Title: Prmt3, Protein arginine N-methyltransferase 3 in Rattus norvegicus

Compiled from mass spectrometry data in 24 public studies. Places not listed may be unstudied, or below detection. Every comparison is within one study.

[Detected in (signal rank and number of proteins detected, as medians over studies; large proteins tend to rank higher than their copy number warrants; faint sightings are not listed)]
INS-1 832/13 cells; #1100 of 3200 (1 study)
INS-1E cells; #1900 of 6300 (2 studies, 1700 to 2100)
RCS cells; #1500 of 3400 (1 study)
heart primordium; #2300 of 7200 (1 study)
primitive heart tube; #2700 of 7100 (1 study)
lateral septum; #2200 of 3800 (1 study)
hippocampus; #3300 of 8500 (2 studies, 1900 to 4700)
PC12 cells; #2000 of 2900 (2 studies, 1300 to 2600)
NR8383 cells; #3100 of 6000 (1 study)
thymus; #2500 of 3800 (1 study)
cultured neuronal cells; #3300 of 6300 (1 study)
cardiomyocytes; #3200 of 5500 (1 study)
INS-1 cells; #3100 of 5000 (1 study)
heart; #3900 of 6700 (1 study)
neurointermediate lobe of pituitary; #4100 of 7400 (2 studies, 4000 to 4200)
frontal cortex; #3900 of 5800 (2 studies, 3300 to 4500)
kidney; #5000 of 7600 (2 studies, 4400 to 5600)

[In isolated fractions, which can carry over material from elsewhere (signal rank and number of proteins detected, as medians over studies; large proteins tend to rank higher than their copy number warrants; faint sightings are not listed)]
INS-1E cells, cytoplasm; #1100 of 6800 (1 study)

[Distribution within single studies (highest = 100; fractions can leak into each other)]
fractions of INS-1E cells: cytoplasm 100, whole 32, nucleus 2, membranes 1

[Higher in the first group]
24 h after oleic acid vs before treatment, in lung tissue of rats: 1.8x (n=3)
Tbx18 transduction vs GFP transduction, in neonatal rat ventricular myocytes in culture: 1.4x (n=5)

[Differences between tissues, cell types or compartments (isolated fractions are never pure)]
cytoplasm vs total lysate, in Rattus norvegicus INS-1E cells: 2.2x higher (n=3)
membrane fraction vs total lysate, in Rattus norvegicus INS-1E cells: 29x lower (n=3)
nucleus vs total lysate, in Rattus norvegicus INS-1E cells: 15x lower (n=3)